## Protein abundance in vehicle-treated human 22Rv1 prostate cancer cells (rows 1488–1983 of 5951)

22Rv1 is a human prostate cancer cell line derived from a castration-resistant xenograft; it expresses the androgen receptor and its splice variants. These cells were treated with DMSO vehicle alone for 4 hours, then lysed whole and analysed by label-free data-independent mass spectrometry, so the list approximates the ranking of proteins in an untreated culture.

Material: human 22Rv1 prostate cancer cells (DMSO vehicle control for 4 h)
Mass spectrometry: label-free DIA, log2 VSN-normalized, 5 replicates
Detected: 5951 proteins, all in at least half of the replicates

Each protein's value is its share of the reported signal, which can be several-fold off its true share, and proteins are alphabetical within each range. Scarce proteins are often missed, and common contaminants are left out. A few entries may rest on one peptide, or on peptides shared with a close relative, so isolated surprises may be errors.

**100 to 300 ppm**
Gene name	Accession
ACAD9	Q9H845
ACBD3	Q9H3P7
ADI1	Q9BV57
AIP	O00170
AKR1A1	P14550
ALDH4A1	P30038
ARL2	P36404
ARPC3	O15145
BAX	Q07812
BMS1	Q14692
CAPN1	P07384
CARHSP1	Q9Y2V2
CCDC6	Q16204
CD2BP2	O95400
CDK11B	P21127
CGN	Q9P2M7
CLINT1	Q14677
COPS2	P61201
CORO1C	Q9ULV4
CPNE1	Q99829
CUL4B	Q13620
DAP3	P51398
DDX42	Q86XP3
DNAJC13	O75165
DTD1	Q8TEA8
EIF1AX	P47813
EIF4A2	Q14240
EMC2	Q15006
ESRP2	Q9H6T0
EXOSC4	Q9NPD3
FAF1	Q9UNN5
FANCI	Q9NVI1
FAU	P62861
FIP1L1	Q6UN15
GADD45GIP1	Q8TAE8
GCHFR	P30047
GMPPB	Q9Y5P6
GNL1	P36915
GPX1	P07203
HEATR3	Q7Z4Q2
IRF2BP1	Q8IU81
IRF2BP2	Q7Z5L9
ISOC1	Q96CN7
KIF11	P52732
KIF2A	O00139
KRAS	P01116
LAS1L	Q9Y4W2
LEMD2	Q8NC56
LIMA1	Q9UHB6
LOC128706665	Q9HB66
LRRFIP1	Q32MZ4
LYPLAL1	Q5VWZ2
MARS2	Q96GW9
MCMBP	Q9BTE3
MGST3	O14880
MRPL22	Q9NWU5
MRPL58	Q14197
MRPS7	Q9Y2R9
MSMO1	Q15800
MTHFD1L	Q6UB35
NAA25	Q14CX7
NAE1	Q13564
NECAP1	Q8NC96
NRDC	O43847
NUCB1	Q02818
NUDT5	Q9UKK9
NUP85	Q9BW27
NXF1	Q9UBU9
PAIP1	Q9H074
PBRM1	Q86U86
PELP1	Q8IZL8
PNN	Q9H307
POLR1D	P0DPB6
PPME1	Q9Y570
PRPF31	Q8WWY3
PUS7	Q96PZ0
RAB8B	Q92930
RAD23B	P54727
RBM10	P98175
RFC3	P40938
RO60	P10155
RPL32	P62910
SLC16A1	P53985
SPAG9	O60271
SRSF11	Q05519
SSR3	Q9UNL2
STAU1	O95793
TBC1D15	Q8TC07
TIA1	P31483
TM9SF2	Q99805
TP53BP1	Q12888
TRABD	Q9H4I3
TSN	Q15631
UBA3	Q8TBC4
UBE2E2	Q96LR5
UBTF	P17480
UGGT1	Q9NYU2
UNC45A	Q9H3U1
URM1	Q9BTM9
USP10	Q14694
USP7	Q93009
VPS26B	Q4G0F5
ZNRD2	O60232

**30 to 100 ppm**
Gene name	Accession
AACS	Q86V21
AASDHPPT	Q9NRN7
ABHD12	Q8N2K0
ABI1	Q8IZP0
ACY1	Q03154
ACYP1	P07311
ADAM10	O14672
AGFG1	P52594
AGL	P35573
AK3	Q9UIJ7
AKAP1	Q92667
ANKRD17	O75179
APPL1	Q9UKG1
ARF5	P84085
ARF6	P62330
ARFIP1	P53367
ARFIP2	P53365
ARFRP1	Q13795
ARPIN	Q7Z6K5
ASF1B	Q9NVP2
ASL	P04424
ATOX1	O00244
ATP6AP1	Q15904
ATP6V1D	Q9Y5K8
ATP6V1F	Q16864
ATP6V1H	Q9UI12
AUH	Q13825
BAG3	O95817
BCAM	P50895
BLOC1S2	Q6QNY1
BOLA1	Q9Y3E2
BPNT1	O95861
BPNT2	Q9NX62
BRK1	Q8WUW1
BTAF1	O14981
CAMK2D	Q13557
CAMSAP3	Q9P1Y5
CAPNS1	P04632
CARD14	Q9BXL6
CARS2	Q9HA77
CC2D2B	Q6DHV5
CD2AP	Q9Y5K6
CD44	P16070
CD46	P15529
CDK5RAP3	Q96JB5
CEBPZ	Q03701
CEP72	Q9P209
CHAF1B	Q13112
CHAMP1	Q96JM3
CHMP4B	Q9H444
CHORDC1	Q9UHD1
CKS2	P33552
CLPP	Q16740
CLPTM1	O96005
CNOT1	A5YKK6
COA3	Q9Y2R0
COG4	Q9H9E3
COPS7A	Q9UBW8
COPS7B	Q9H9Q2
COQ6	Q9Y2Z9
COX17	Q14061
CREB1	P16220
CRNKL1	Q9BZJ0
CSK	P41240
CSTF3	Q12996
CTNNBL1	Q8WYA6
CTSZ	Q9UBR2
CWF19L2	Q2TBE0
CYRIB	Q9NUQ9
DBN1	Q16643
DBR1	Q9UK59
DCAKD	Q8WVC6
DCTN3	O75935
DCUN1D5	Q9BTE7
DDX49	Q9Y6V7
DERPC	P0CG12
DFFA	O00273
DHCR24	Q15392
DHODH	Q02127
DHX8	Q14562
DIMT1	Q9UNQ2
DKC1	O60832
DLG1	Q12959
DNAJC11	Q9NVH1
DNAJC7	Q99615
DOLPP1	Q86YN1
DRAP1	Q14919
EDF1	O60869
EIF2B1	Q14232
ELOVL5	Q9NYP7
ELP3	Q9H9T3
EMC1	Q8N766
ENAH	Q8N8S7
ENDOD1	O94919
EPHX2	P34913
EPS15	P42566
EPS15L1	Q9UBC2
ERAL1	O75616
ERMP1	Q7Z2K6
EXOSC10	Q01780
EXOSC5	Q9NQT4
EXOSC6	Q5RKV6
EXOSC9	Q06265
FAF2	Q96CS3
FAH	P16930
FAM3C	Q92520
FDXR	P22570
FLII	Q13045
G6PD	P11413
GALNT2	Q10471
GBF1	Q92538
GCLC	P48506
GCLM	P48507
GFUS	Q13630
GLG1	Q92896
GLTP	Q9NZD2
GLUD2	P49448
GNA13	Q14344
GNL2	Q13823
GOLGA2	Q08379
GPX4	P36969
GRHPR	Q9UBQ7
GRWD1	Q9BQ67
GTF3C2	Q8WUA4
GTF3C4	Q9UKN8
GYG1	P46976
HAGH	Q16775
HEXIM1	O94992
HGS	O14964
HLTF	Q14527
HMGCS1	Q01581
HMGN5	P82970
HOOK1	Q9UJC3
HPCAL1	P37235
HSBP1	O75506
HSP90AA4P	Q58FG1
HSPA14	Q0VDF9
HUWE1	Q7Z6Z7
IDE	P14735
IGF2R	P11717
IMPDH1	P20839
ISOC2	Q96AB3
JPT1	Q9UK76
KDM1A	O60341
KPNA6	O60684
LACTB2	Q53H82
LARP4	Q71RC2
LARP7	Q4G0J3
LIMCH1	Q9UPQ0
LLGL2	Q6P1M3
LRBA	P50851
LRRC40	Q9H9A6
LRWD1	Q9UFC0
LSM3	P62310
LSM4	Q9Y4Z0
LSR	Q86X29
LSS	P48449
MAGED2	Q9UNF1
MAGOH	P61326
MAP2	P11137
MCCC1	Q96RQ3
MMTAG2	Q9BU76
MORF4L2	Q15014
MPST	P25325
MRFAP1	Q9Y605
MRM3	Q9HC36
MRPL13	Q9BYD1
MRPL14	Q6P1L8
MRPL16	Q9NX20
MRPL2	Q5T653
MRPL21	Q7Z2W9
MRPL28	Q13084
MRPL39	Q9NYK5
MRPL40	Q9NQ50
MRPL43	Q8N983
MRPL48	Q96GC5
MRPL49	Q13405
MRPL50	Q8N5N7
MRPS17	Q9Y2R5
MRPS31	Q92665
MRPS33	Q9Y291
MRPS6	P82932
MT-ND6	P03923
MTCH1	Q9NZJ7
MTPN	P58546
MVD	P53602
MYDGF	Q969H8
MYG1	Q9HB07
MYO6	Q9UM54
NAA20	P61599
NCAPD2	Q15021
NCAPH	Q15003
NCKAP1	Q9Y2A7
NDUFB1	O75438
NDUFB5	O43674
NDUFS5	O43920
NELFB	Q8WX92
NELFE	P18615
NFS1	Q9Y697
NHERF1	O14745
NOC4L	Q9BVI4
NOL10	Q9BSC4
NOL11	Q9H8H0
NOP14	P78316
NOP16	Q9Y3C1
NPLOC4	Q8TAT6
NPR2	P20594
NQO2	P16083
NR2C2AP	Q86WQ0
NSUN5	Q96P11
NT5DC1	Q5TFE4
NUCKS1	Q9H1E3
NUDCD2	Q8WVJ2
NUP133	Q8WUM0
NUP153	P49790
NUP155	O75694
NUP37	Q8NFH4
NUP43	Q8NFH3
NUP54	Q7Z3B4
NUP62	P37198
NUP98	P52948
OGT	O15294
OSGEP	Q9NPF4
OSTF1	Q92882
PAAF1	Q9BRP4
PAK4	O96013
PAWR	Q96IZ0
PAXX	Q9BUH6
PCM1	Q15154
PCNP	Q8WW12
PDCD10	Q9BUL8
PDXK	O00764
PEA15	Q15121
PELO	Q9BRX2
PGM1	P36871
PGM3	O95394
PGP	A6NDG6
PICALM	Q13492
PIGU	Q9H490
PIP4K2C	Q8TBX8
PIR	O00625
PITHD1	Q9GZP4
PITPNB	P48739
PLIN3	O60664
PNO1	Q9NRX1
PNPO	Q9NVS9
PODXL	O00592
POLD1	P28340
POLR1A	O95602
POLR1G	O15446
POLR2A	P24928
POLR2C	P19387
POLR2L	P62875
PON2	Q15165
PPFIBP2	Q8ND30
PPID	Q08752
PPIE	Q9UNP9
PPM1A	P35813
PPP1R13L	Q8WUF5
PPP1R35	Q8TAP8
PPP2R5D	Q14738
PREP	P48147
PRKAA1	Q13131
PRPF38A	Q8NAV1
PRPF4	O43172
PRPS1	P60891
PRPSAP2	O60256
PSME3IP1	Q9GZU8
PSMG1	O95456
PSMG2	Q969U7
PTGR1	Q14914
PTPN1	P18031
PUS1	Q9Y606
PVR	P15151
PXMP2	Q9NR77
PYCR1	P32322
RAB22A	Q9UL26
RABGGTA	Q92696
RABIF	P47224
RALB	P11234
RAP1GDS1	P52306
RAVER1	Q8IY67
RB1	P06400
RBM26	Q5T8P6
RBM3	P98179
RHOT1	Q8IXI2
RHOT2	Q8IXI1
RIMS2	Q9UQ26
RNF2	Q99496
RPAP3	Q9H6T3
RPE	Q96AT9
RPL10	P27635
RPS15	P62841
RPS23	P62266
RPS27L	Q71UM5
RPS3A	P61247
RRP1	P56182
RRP9	O43818
RTN4	Q9NQC3
SACM1L	Q9NTJ5
SAMHD1	Q9Y3Z3
SARM1	Q6SZW1
SBNO1	A3KN83
SCARB2	Q14108
SCD	O00767
SCFD1	Q8WVM8
SEC63	Q9UGP8
SELENBP1	Q13228
SERPINB1	P30740
SGPL1	O95470
SGTA	O43765
SH3GLB2	Q9NR46
SIN3A	Q96ST3
SLC27A2	O14975
SLC27A4	Q6P1M0
SLC29A1	Q99808
SLC37A4	O43826
SLTM	Q9NWH9
SMAP	O00193
SMARCC1	Q92922
SMARCC2	Q8TAQ2
SMARCD2	Q92925
SMARCE1	Q969G3
SPTBN1	Q01082
SRC	P12931
SRP54	P61011
SRP72	O76094
SRPK2	P78362
STAT1	P42224
STK26	Q9P289
SUCLA2	Q9P2R7
SUOX	P51687
SURF1	Q15526
SYPL1	Q16563
TAS1R1	Q7RTX1
TBCC	Q15814
TBL2	Q9Y4P3
TBL3	Q12788
TELO2	Q9Y4R8
TERF2IP	Q9NYB0
TES	Q9UGI8
THOC1	Q96FV9
THOC2	Q8NI27
THOC6	Q86W42
TIMM21	Q9BVV7
TIMM50	Q3ZCQ8
TKFC	Q3LXA3
TLN1	Q9Y490
TM9SF3	Q9HD45
TMEM109	Q9BVC6
TMEM38B	Q9NVV0
TOMM20	Q15388
TOMM34	Q15785
TOMM7	Q9P0U1
TPM1	P09493
TPP1	O14773
TRMT10C	Q7L0Y3
TRNT1	Q96Q11
TSG101	Q99816
TSTD1	Q8NFU3
TTC4	O95801
TUBGCP3	Q96CW5
TXN	P10599
UBAP2	Q5T6F2
UBE2C	O00762
UBE2H	P62256
UBE2O	Q9C0C9
UBE3A	Q05086
UBE3C	Q15386
UBLCP1	Q8WVY7
UBXN1	Q04323
UCHL3	P15374
USP39	Q53GS9
USP9Y	O00507
UTP14C	Q5TAP6
VPS29	Q9UBQ0
VPS4A	Q9UN37
VRK1	Q99986
VWA8	A3KMH1
WDHD1	O75717
WDR3	Q9UNX4
WDR44	Q5JSH3
WNK1	Q9H4A3
XAB2	Q9HCS7
YIF1B	Q5BJH7
YRDC	Q86U90
YTHDF3	Q7Z739
ZC3H11A	O75152
ZC3H15	Q8WU90
ZCCHC8	Q6NZY4
ZMYM4	Q5VZL5
ZNF732/ZNF519	B4DXR9
ZPR1	O75312